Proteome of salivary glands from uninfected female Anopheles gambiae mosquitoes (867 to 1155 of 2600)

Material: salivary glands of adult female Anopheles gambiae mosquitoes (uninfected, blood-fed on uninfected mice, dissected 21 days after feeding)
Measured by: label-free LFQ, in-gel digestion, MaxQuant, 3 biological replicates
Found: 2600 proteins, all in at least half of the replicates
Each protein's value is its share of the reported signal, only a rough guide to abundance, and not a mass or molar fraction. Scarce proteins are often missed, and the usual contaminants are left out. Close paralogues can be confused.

Rank	Gene	Accession	Protein	Share (ppm)	Found in
867	AGAP010293	AGAP010293-PB	mitochondrial glutamate carrier 1	46	3/3
868	AGAP007113	AGAP007113-PA	1-acyl-sn-glycerol-3-phosphate acyltransferase gamma	46	3/3
869	AGAP013148	AGAP013148-PA	NAD-dependent deacetylase	46	2/3
870	AGAP029821	AGAP029821-PA	unspecified product	46	3/3
871	AGAP008816	AGAP008816-PA	26S proteasome alpha 5 subunit	46	3/3
872	AGAP012148	AGAP012148-PA	mitogen-activated protein kinase	46	3/3
873	AGAP001630	AGAP001630-PA	Triosephosphate isomerase	46	3/3
874	AGAP012281	Q7Q068	Eukaryotic translation initiation factor 3 subunit M	45	3/3
875	AGAP009944	AGAP009944-PA	Retinal dehydrogenase 2	45	3/3
876	AGAP010229	AGAP010229-PA	beta-ureidopropionase	45	3/3
877	AGAP006895	AGAP006895-PA	signal recognition particle subunit SRP19	45	3/3
878	AGAP028148	AGAP028148-PA	unspecified product	45	3/3
879	AGAP003331	Q7Q9C0	Enolase-phosphatase E1	45	3/3
880	AGAP004854	AGAP004854-PA	histone demethylase JARID1	45	2/3
881	AGAP003476	AGAP003476-PA	protein BCP1	45	3/3
882	AGAP009788	AGAP009788-PA	translocation protein SEC62	45	3/3
883	AGAP010755	AGAP010755-PA	protein mago nashi	45	3/3
884	AGAP006660	AGAP006660-PC	Isocitrate dehydrogenase	45	3/3
885	AGAP002358	Q7PQV7	ADP,ATP carrier protein 2	45	3/3
886	AGAP005856	AGAP005856-PA	nodal modulator 2	44	3/3
887	AGAP003212	AGAP003212-PA	unspecified product	44	3/3
888	AGAP009831	AGAP009831-PA	unspecified product	44	3/3
889	AGAP011300	AGAP011300-PA	NADH-cytochrome b5 reductase	44	3/3
890	AGAP006104	AGAP006104-PA	mitochondrial carnitine/acylcarnitine carrier protein	44	3/3
891	AGAP008252	AGAP008252-PA	Protein of unknown function DUF255	44	3/3
892	AGAP005376	AGAP005376-PA	unspecified product	44	3/3
893	AGAP000307	AGAP000307-PA	Integrin alpha-PS1	44	3/3
894	AGAP004977	AGAP004977-PA	prophenoloxidase 6	44	3/3
895	AGAP000403	AGAP000403-PA	unspecified product	44	3/3
896	AGAP005904	AGAP005904-PA	guanine nucleotide-binding protein G(i) subunit alpha	44	3/3
897	AGAP002361	AGAP002361-PA	unspecified product	44	3/3
898	AGAP003344	AGAP003344-PA	translation machinery-associated protein 20	44	3/3
899	AGAP004484	AGAP004484-PA	CDGSH iron sulfur domain-containing protein 2 homolog	44	3/3
900	AGAP011118	AGAP011118-PA	focal adhesion kinase 1	44	3/3
901	AGAP007919	AGAP007919-PA	unspecified product	43	3/3
902	AGAP008345	AGAP008345-PA	methionyl aminopeptidase	43	3/3
903	AGAP000053	AGAP000053-PA	Mannose-6-phosphate isomerase	43	3/3
904	AGAP004451	AGAP004451-PA	UDPglucose--hexose-1-phosphate uridylyltransferase	43	3/3
905	AGAP002939	AGAP002939-PB	solute carrier family 25 (mitochondrial 2-oxodicarboxylate transporter)	43	3/3
906	AGAP003647	AGAP003647-PA	unspecified product	43	3/3
907	AGAP000733	AGAP000733-PA	UV excision repair protein RAD23	43	3/3
908	AGAP004175	AGAP004175-PA	uridine monophosphate synthetase	43	3/3
909	AGAP003440	AGAP003440-PA	unspecified product	43	3/3
910	AGAP012248	AGAP012248-PA	ubiquitin carboxyl-terminal hydrolase 5/13	42	3/3
911	AGAP007611	AGAP007611-PA	unspecified product	42	3/3
912	AGAP029469	AGAP029469-PC	Non-specific serine/threonine protein kinase	42	3/3
913	AGAP005306	AGAP005306-PA	calcium/calmodulin-dependent protein kinase I	42	3/3
914	AGAP000392	AGAP000392-PA	synaptobrevin homolog YKT6	42	3/3
915	AGAP002414	AGAP002414-PA	carboxypeptidase D	42	3/3
916	AGAP007243	AGAP007243-PA	26S proteasome regulatory subunit T6	42	3/3
917	AGAP007218	AGAP007218-PA	eukaryotic translation initiation factor 2, subunit 2 beta	42	3/3
918	AGAP010698	AGAP010698-PA	U3 small nucleolar RNA-associated protein 5	42	3/3
919	AGAP006365	AGAP006365-PA	RNA-binding protein 8A	42	3/3
920	AGAP000671	AGAP000671-PA	Ras-related protein Rab-10	42	3/3
921	AGAP009278	AGAP009278-PA	phosphorylase kinase alpha/beta subunit	42	3/3
922	AGAP002047	AGAP002047-PA	atlastin	42	3/3
923	AGAP009498	AGAP009498-PA	solute carrier family 17 (anion/sugar transporter), member 5	42	3/3
924	AGAP000044	AGAP000044-PA	thioredoxin domain-containing protein	42	3/3
925	arm	Q7QHW5	Armadillo segment polarity protein	41	3/3
926	AGAP010866	AGAP010866-PA	6-phosphogluconolactonase	41	3/3
927	AGAP011357	AGAP011357-PB	All-trans/9-cis/11-cis	41	3/3
928	AGAP001446	AGAP001446-PB	AMP-activated protein kinase, gamma regulatory subunit	41	3/3
929	AGAP003228	AGAP003228-PA	histone acetyltransferase type B subunit 2	41	3/3
930	AGAP001686	AGAP001686-PA	U6 snRNA-associated Sm-like protein LSm1	41	3/3
931	AGAP011472	AGAP011472-PA	Leucine-rich repeat-containing protein 47	41	3/3
932	AGAP001791	AGAP001791-PA	unspecified product	41	3/3
933	AGAP001501	AGAP001501-PB	Regucalcin protein	41	3/3
934	AGAP009159	AGAP009159-PA	AMP dependent ligase	41	3/3
935	AGAP013423	AGAP013423-PA	salivary gland protein 9	41	3/3
936	Dox-A2	O61470	Probable 26S proteasome non-ATPase regulatory subunit 3	41	3/3
937	AGAP004737	AGAP004737-PA	Rhomboid-4, isoform B	41	3/3
938	AGAP007810	AGAP007810-PA	DNA-directed RNA polymerase II subunit RPB1	41	3/3
939	AGAP000985	AGAP000985-PA	ARP2 actin-related protein 2 homolog	41	3/3
940	AGAP003819	AGAP003819-PA	NADH dehydrogenase (ubiquinone) 1 alpha subcomplex assembly factor 3	41	3/3
941	AGAP006935	AGAP006935-PB	unspecified product	40	3/3
942	AGAP000275	AGAP000275-PA	epidermal retinal dehydrogenase	40	3/3
943	AGAP000102	AGAP000102-PA	alpha-1,6-mannosyltransferase	40	3/3
944	AGAP007381	AGAP007381-PA	unspecified product	40	3/3
945	AGAP001321	AGAP001321-PA	unspecified product	40	3/3
946	AGAP003424	AGAP003424-PB	catenin alpha	40	3/3
947	AGAP002363	AGAP002363-PA	unspecified product	40	3/3
948	AGAP007790	AGAP007790-PC	Sodium/potassium-transporting ATPase subunit beta	40	3/3
949	AGAP007870	AGAP007870-PA	Ubiquitin conjugation factor E4 B	40	3/3
950	AGAP003028	AGAP003028-PA	Ras-related protein Rab-35	40	3/3
951	AGAP003405	AGAP003405-PA	adenylosuccinate synthase	40	3/3
952	AGAP003615	AGAP003615-PA	toll-interacting protein	40	3/3
953	AGAP012121	AGAP012121-PA	RIO kinase 1	40	2/3
954	AGAP003599	AGAP003599-PA	F-type H+-transporting ATPase oligomycin sensitivity conferral protein	40	3/3
955	AGAP004603	AGAP004603-PA	ATP-binding cassette transporter (ABC transporter) family G member 4	40	3/3
956	AGAP008906	AGAP008906-PA	Brefeldin A-inhibited guanine nucleotide-exchange protein	40	3/3
957	AGAP009835	AGAP009835-PA	ATP-binding cassette transporter (ABC transporter) family C member 14	40	3/3
958	AGAP011634	AGAP011634-PA	Fumarylacetoacetate hydrolase domain containing 2A	40	3/3
959	AGAP000812	AGAP000812-PA	calcium binding protein	40	3/3
960	AGAP009660	AGAP009660-PA	GTP:AMP phosphotransferase mitochondrial	40	3/3
961	AGAP029522	AGAP029522-PA	unspecified product	40	3/3
962	AGAP004750	AGAP004750-PB	Translation initiation factor 4G	39	3/3
963	AGAP006430	AGAP006430-PB	C-type lectin (CTL) - galactose binding	39	3/3
964	AGAP005535	AGAP005535-PA	26S proteasome 26S non-ATPase subunit N5	39	3/3
965	AGAP010233	AGAP010233-PA	integrin beta 1	39	3/3
966	AGAP003017	AGAP003017-PA	serine/threonine-protein phosphatase 6 catalytic subunit	39	3/3
967	AGAP012379	AGAP012379-PA	unspecified product	39	3/3
968	AGAP001754	AGAP001754-PA	nucleoprotein TPR	39	3/3
969	AGAP000463	AGAP000463-PA	unspecified product	39	3/3
970	AGAP005559	AGAP005559-PA	26S proteasome 26S non-ATPase subunit N10	39	3/3
971	AGAP005752	AGAP005752-PA	glucosyl/glucuronosyl transferases	39	3/3
972	AGAP007737	AGAP007737-PA	unspecified product	38	3/3
973	AGAP001380	AGAP001380-PA	translation initiation factor 6	38	3/3
974	AGAP013161	AGAP013161-PA	fatty-acid amide hydrolase 2	38	3/3
975	AGAP006762	AGAP006762-PA	diacylglycerol kinase (ATP dependent)	38	3/3
976	AGAP002379	AGAP002379-PA	unspecified product	38	3/3
977	AGAP010875	AGAP010875-PA	Ras-related protein Rab-18	38	3/3
978	AGAP006280	AGAP006280-PA	nuclear pore complex protein Nup210	38	3/3
979	AGAP008637	AGAP008637-PA	autophagy related gene	38	3/3
980	twf	Q7QG28	Twinfilin	38	3/3
981	AGAP004236	AGAP004236-PA	unspecified product	38	3/3
982	AGAP004455	AGAP004455-PA	3-glucan binding protein	38	3/3
983	AGAP004708	AGAP004708-PA	arginyl-tRNA synthetase	38	3/3
984	AGAP029487	AGAP029487-PA	Phosphodiesterase	38	3/3
985	AGAP011172	AGAP011172-PA	cystathionine gamma-lyase	38	3/3
986	AGAP007603	AGAP007603-PA	unspecified product	38	3/3
987	AGAP008092	AGAP008092-PA	GDP-L-fucose synthase	38	3/3
988	AGAP002127	AGAP002127-PA	alpha-centractin	38	3/3
989	AGAP004812	AGAP004812-PA	unspecified product	38	3/3
990	AGAP009621	AGAP009621-PA	alpha-N-acetylgalactosaminidase	38	3/3
991	AGAP006141	AGAP006141-PB	Capping protein (actin filament) muscle Z-line, alpha 1	38	3/3
992	AGAP011369	AGAP011369-PA	gelsolin	38	3/3
993	AGAP001685	AGAP001685-PA	nuclear pore complex protein Nup107	38	3/3
994	AGAP010586	AGAP010586-PA	aminoacyl tRNA synthase complex-interacting multifunctional protein 1	38	3/3
995	AGAP005221	AGAP005221-PA	ribosomal RNA methyltransferase Nop2	37	3/3
996	AGAP004340	AGAP004340-PA	unspecified product	37	3/3
997	AGAP010386	AGAP010386-PA	Translocating chain-associated membrane protein 2	37	3/3
998	AGAP007018	AGAP007018-PA	unspecified product	37	3/3
999	AGAP004715	AGAP004715-PA	Pyruvate dehydrogenase phosphatase regulatory subunit, mitochondrial	37	3/3
1000	AGAP010564	AGAP010564-PA	pur-alpha	37	3/3
1001	AGAP028624	AGAP028624-PA	unspecified product	37	3/3
1002	AGAP007029	AGAP007029-PA	glucosyl/glucuronosyl transferases	37	3/3
1003	AGAP009839	AGAP009839-PA	Phosphatase 1 regulatory subunit 7	37	3/3
1004	AGAP003092	AGAP003092-PE	Ras-related C3 botulinum toxin substrate 1 precursor	37	3/3
1005	AGAP002982	AGAP002982-PA	E3 SUMO-protein ligase RanBP2	37	3/3
1006	AGAP003848	AGAP003848-PA	acyl-CoA thioesterase 9.1	37	3/3
1007	AGAP004485	AGAP004485-PA	unspecified product	37	3/3
1008	AGAP011358	AGAP011358-PA	unspecified product	36	3/3
1009	AGAP000617	AGAP000617-PB	dual specificity phosphatase	36	3/3
1010	AGAP010558	AGAP010558-PA	ER membrane protein complex subunit 4	36	3/3
1011	AGAP007163	AGAP007163-PA	3,5-cyclic-nucleotide phosphodiesterase	36	3/3
1012	AGAP002182	AGAP002182-PA	ATP-binding cassette transporter (ABC transporter) family E member 1	36	3/3
1013	AGAP003584	AGAP003584-PA	L-iditol 2-dehydrogenase	36	3/3
1014	AGAP013478	AGAP013478-PA	glyoxylate/hydroxypyruvate reductase	36	3/3
1015	AGAP013758	AGAP013758-PA	xanthine dehydrogenase	36	3/3
1016	AGAP029629	AGAP029629-PA	unspecified product	36	3/3
1017	AGAP008046	AGAP008046-PA	Protein kinase C and casein kinase substrate in neurons 2 protein	36	3/3
1018	AGAP029534	AGAP029534-PA	unspecified product	35	3/3
1019	AGAP000097	AGAP000097-PA	solute carrier family 25	35	3/3
1020	AGAP004960	AGAP004960-PA	26S proteasome alpha 3 subunit	35	3/3
1021	AGAP002390	AGAP002390-PA	unspecified product	35	3/3
1022	AGAP011423	AGAP011423-PA	20S proteasome subunit beta 2	35	3/3
1023	AGAP001700	AGAP001700-PA	translational activator GCN1	35	3/3
1024	AGAP008060	AGAP008060-PA	imaginal disc growth factor 2	35	3/3
1025	AGAP029814	AGAP029814-PB	SUN domain-containing protein	35	3/3
1026	AGAP004870	AGAP004870-PA	tripeptidyl-peptidase II	35	3/3
1027	AGAP012108	AGAP012108-PA	Ras-related protein Ral-A	35	3/3
1028	AGAP009970	AGAP009970-PA	Cullin-associated NEDD8-dissociated protein 1	35	3/3
1029	AGAP003352	AGAP003352-PA	Stomatin (EPB72)-like 3	35	3/3
1030	AGAP008747	AGAP008747-PA	RanBD1 domain-containing protein	35	3/3
1031	AGAP011105	AGAP011105-PA	guanylate kinase	35	3/3
1032	AGAP003648	AGAP003648-PA	DNA-directed RNA polymerase II subunit RPB2	35	3/3
1033	AGAP002739	AGAP002739-PA	unspecified product	35	3/3
1034	AGAP010278	AGAP010278-PA	dihydrofolate reductase	35	3/3
1035	AGAP009919	AGAP009919-PA	transmembrane 9 superfamily member 2/4	35	3/3
1036	AGAP011174	AGAP011174-PA	26S proteasome regulatory subunit T1	35	3/3
1037	AGAP012424	AGAP012424-PA	insulin receptor	35	3/3
1038	AGAP011158	AGAP011158-PA	Kynurenine--oxoglutarate transaminase 3 isoform 1	35	3/3
1039	AGAP029572	AGAP029572-PA	AP-1 complex subunit gamma	35	3/3
1040	AGAP001229	AGAP001229-PA	dynein light chain Tctex-type 1	34	3/3
1041	AGAP011842	AGAP011842-PA	signal peptidase complex subunit 2	34	3/3
1042	AGAP009823	AGAP009823-PA	unspecified product	34	3/3
1043	AGAP012184	AGAP012184-PA	FK506-binding protein 1	34	3/3
1044	AGAP003493	AGAP003493-PD	sugar transporter ERD6-like 6	34	3/3
1045	AGAP008190	AGAP008190-PA	Gliotactin	34	3/3
1046	Cbp80	Q7PX35	Nuclear cap-binding protein subunit 1	34	3/3
1047	AGAP000472	AGAP000472-PB	chordin	34	3/3
1048	AGAP010712	AGAP010712-PA	scavenger mRNA-decapping enzyme DcpS	34	3/3
1049	AGAP002627	AGAP002627-PA	S-formylglutathione hydrolase	34	3/3
1050	AGAP012289	AGAP012289-PA	unspecified product	34	3/3
1051	AGAP005062	AGAP005062-PA	cleavage and polyadenylation specificity factor subunit 6/7	34	3/3
1052	AGAP009288	AGAP009288-PA	Derlin-1	34	3/3
1053	AGAP003462	AGAP003462-PA	protein arginine N-methyltransferase 1	34	3/3
1054	AGAP007999	AGAP007999-PA	Nuclear pore complex protein Nup155	34	3/3
1055	AGAP007051	AGAP007051-PA	Piopio protein	34	3/3
1056	AGAP012801	AGAP012801-PA	unspecified product	34	3/3
1057	AGAP002748	AGAP002748-PB	protein kinase C	34	3/3
1058	AGAP004805	AGAP004805-PB	unspecified product	34	3/3
1059	AGAP006799	AGAP006799-PA	Adrenodoxin	34	3/3
1060	AGAP000954	AGAP000954-PD	phosphoribosyl pyrophosphate synthetase-associated protein 2	33	3/3
1061	AGAP009237	AGAP009237-PA	Apoptotic chromatin condensation inducer in the nucleus	33	3/3
1062	AGAP010150	AGAP010150-PA	cytochrome b5-related	33	3/3
1063	AGAP009439	AGAP009439-PA	membrane protein GNA1220	33	3/3
1064	AGAP006171	AGAP006171-PA	protein phosphatase	33	3/3
1065	AGAP003581	AGAP003581-PA	D-xylulose reductase A	33	3/3
1066	AGAP001476	AGAP001476-PA	Innexin inx2	33	3/3
1067	AGAP005729	AGAP005729-PA	cyclin-dependent kinase 14	33	3/3
1068	AGAP000320	AGAP000320-PB	dynein intermediate chain, cytosolic	33	3/3
1069	AGAP006616	AGAP006616-PA	Presequence protease, mitochondrial	33	3/3
1070	AGAP012188	AGAP012188-PA	ubiquinol-cytochrome c reductase subunit 7	33	3/3
1071	AGAP004235	AGAP004235-PA	elongation factor 1-delta	33	3/3
1072	AGAP011271	AGAP011271-PA	cation-transporting ATPase 13A3/4/5	33	3/3
1073	AGAP010801	AGAP010801-PA	phosphatidylinositol 4-kinase	33	3/3
1074	AGAP001986	AGAP001986-PA	nuclear protein localization protein 4 homolog	32	3/3
1075	AGAP002284	AGAP002284-PA	peptide alpha-N-acetyltransferase	32	3/3
1076	AGAP003315	AGAP003315-PA	tryptophanyl-tRNA synthetase	32	3/3
1077	AGAP001792	AGAP001792-PA	unspecified product	32	3/3
1078	AGAP008419	AGAP008419-PB	Ras-related protein Rab-14	32	3/3
1079	AGAP000947	AGAP000947-PA	glutathione S-transferase unclassified 1	32	3/3
1080	AGAP001037	AGAP001037-PA	Xaa-Pro aminopeptidase	32	3/3
1081	AGAP004532	AGAP004532-PA	3-ketoacyl-CoA reductase	32	3/3
1082	AGAP003372	AGAP003372-PB	Haloacid dehalogenase-like hydrolase domain-containing protein 1A	32	3/3
1083	AGAP003808	AGAP003808-PA	pickel	32	3/3
1084	AGAP011374	AGAP011374-PA	AP-1 complex subunit mu	32	3/3
1085	AGAP000649	AGAP000649-PA	epimerase	32	3/3
1086	AGAP000626	AGAP000626-PA	Vesicle-associated membrane protein-associated protein B	32	3/3
1087	AGAP009522	AGAP009522-PA	unspecified product	32	3/3
1088	AGAP009341	AGAP009341-PA	protein phosphatase 2 (formerly 2A), regulatory subunit B	32	3/3
1089	AGAP000025	AGAP000025-PA	unspecified product	32	3/3
1090	AGAP010188	AGAP010188-PA	stress-induced-phosphoprotein 1	32	3/3
1091	AGAP005273	AGAP005273-PA	LRRCT domain-containing protein	32	3/3
1092	AGAP008718	AGAP008718-PA	solute carrier family 9 (sodium/hydrogen exchanger), member 6/7	32	3/3
1093	AGAP005526	AGAP005526-PA	cubilin	32	3/3
1094	AGAP002061	AGAP002061-PA	26S proteasome 26S non-ATPase subunit N7	32	3/3
1095	AGAP003088	AGAP003088-PA	unspecified product	32	3/3
1096	AGAP005652	AGAP005652-PA	ATP-dependent RNA helicase DDX5/DBP2	31	3/3
1097	AGAP009972	AGAP009972-PA	MON2 homolog	31	3/3
1098	AGAP000322	AGAP000322-PA	Adaptin ear-binding coat-associated protein 1	31	3/3
1099	AGAP003970	AGAP003970-PA	Component of oligomeric golgi complex 3	31	3/3
1100	AGAP011964	AGAP011964-PA	unspecified product	31	3/3
1101	AGAP005117	AGAP005117-PA	polyadenylate-binding protein 2	31	3/3
1102	AGAP005433	AGAP005433-PA	unspecified product	31	3/3
1103	AGAP001341	AGAP001341-PA	bleomycin hydrolase	31	3/3
1104	AGAP002549	AGAP002549-PA	nicalin homolog	31	3/3
1105	AGAP000662	AGAP000662-PC	forkhead box protein K	31	3/3
1106	AGAP001652	AGAP001652-PA	lipase	31	3/3
1107	AGAP001724	AGAP001724-PA	sphingosine-1-phosphate lyase	31	3/3
1108	AGAP008932	AGAP008932-PA	WD repeat and FYVE domain-containing protein 2	31	3/3
1109	AGAP012399	AGAP012399-PA	maltase	31	3/3
1110	AGAP004846	AGAP004846-PA	Class B Scavenger Receptor (CD36 domain).	31	3/3
1111	AGAP028559	AGAP028559-PA	unspecified product	31	3/3
1112	AGAP006373	AGAP006373-PA	unspecified product	31	3/3
1113	AGAP002653	AGAP002653-PA	phenylalanyl-tRNA synthetase alpha chain	31	3/3
1114	AGAP000679	AGAP000679-PA	Aminoacylase	31	3/3
1115	AGAP011350	AGAP011350-PA	4-nitrophenyl phosphatase	30	3/3
1116	AGAP003134	AGAP003134-PA	FK506-binding protein 2	30	3/3
1117	AGAP011446	AGAP011446-PA	far upstream element-binding protein	30	3/3
1118	AGAP010624	AGAP010624-PA	Developmentally regulated GTP-binding protein	30	3/3
1119	AGAP008003	AGAP008003-PA	WD repeat domain 7	30	3/3
1120	AGAP002351	AGAP002351-PA	nuclear pore complex protein Nup98-Nup96	30	3/3
1121	AGAP011203	AGAP011203-PA	eukaryotic translation initiation factor	30	3/3
1122	AGAP009811	AGAP009811-PA		30	3/3
1123	AGAP010917	AGAP010917-PA	carboxylesterase	30	3/3
1124	AGAP010451	AGAP010451-PA	Lon-like ATP-dependent protease	30	3/3
1125	AGAP008684	AGAP008684-PA	juvenile hormone epoxide hydrolase 1	30	3/3
1126	AGAP011751	AGAP011751-PA	Sorting nexin-33	30	3/3
1127	AGAP008896	AGAP008896-PA	dynamin 1-like protein	30	3/3
1128	AGAP000346	AGAP000346-PA	spaetzle-like cytokine 1	30	3/3
1129	AGAP007362	AGAP007362-PB	SH3 domain-binding glutamic acid-rich-like protein 3	30	3/3
1130	AGAP007028	AGAP007028-PA	glucosyl/glucuronosyl transferases	30	3/3
1131	AGAP007683	AGAP007683-PA	vacuolar protein sorting 35	30	3/3
1132	AGAP007299	AGAP007299-PA	unspecified product	29	3/3
1133	AGAP009104	AGAP009104-PA	unspecified product	29	3/3
1134	AGAP004535	AGAP004535-PA	exportin 7	29	3/3
1135	AGAP002161	AGAP002161-PB	RAC serine/threonine-protein kinase	29	3/3
1136	AGAP010007	AGAP010007-PA	coiled-coil domain-containing protein 47	29	3/3
1137	AGAP009528	AGAP009528-PA	unspecified product	29	3/3
1138	AGAP000891	AGAP000891-PA	phosphatidylinositide phosphatase SAC1	29	3/3
1139	AGAP000625	AGAP000625-PA	vacuolar protein sorting 4	29	3/3
1140	AGAP009444	AGAP009444-PA	chromobox protein 5	29	3/3
1141	AGAP003517	AGAP003517-PB	phenylalanyl-tRNA synthetase beta chain	29	3/3
1142	AGAP013179	AGAP013179-PA	unspecified product	29	3/3
1143	AGAP003302	AGAP003302-PA	unspecified product	29	3/3
1144	AGAP006226	AGAP006226-PA	unspecified product	29	3/3
1145	AGAP002693	AGAP002693-PA	ATP-binding cassette transporter (ABC transporter) family F member 1	28	3/3
1146	AGAP000983	AGAP000983-PA	unspecified product	28	3/3
1147	AGAP007131	AGAP007131-PA	AP-2 complex subunit mu-1	28	3/3
1148	AGAP001232	AGAP001232-PA	alpha-1,3/alpha-1, 6-mannosyltransferase	28	3/3
1149	AGAP008864	AGAP008864-PA	unspecified product	28	3/3
1150	AGAP011723	AGAP011723-PA	mannose-1-phosphate guanylyltransferase	28	3/3
1151	AGAP009612	AGAP009612-PA	glyoxylate/hydroxypyruvate reductase	28	3/3
1152	AGAP002925	AGAP002925-PC	poly(U)-specific endoribonuclease	28	3/3
1153	AGAP012146	AGAP012146-PA	phosphatidylserine synthase 1	28	3/3
1154	AGAP006890	AGAP006890-PB	ADP-ribosylation factor 3	28	3/3
1155	AGAP001995	AGAP001995-PA	26S proteasome alpha 2 subunit	28	3/3